Triticum aestivum Eukaryotic translation initiation factor 6 (EIF6)

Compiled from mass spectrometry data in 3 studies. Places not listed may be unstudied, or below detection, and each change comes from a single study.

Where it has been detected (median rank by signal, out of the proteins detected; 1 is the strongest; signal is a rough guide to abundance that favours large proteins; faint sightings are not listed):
• root — #920 of 6100 (1 study)
• wheat flour — #540 of 1900 (1 study)
• leaf — #1300 of 4100 (1 study)
• yeast bread (Triticum aestivum with Saccharomyces cerevisiae) — #890 of 1400 (1 study)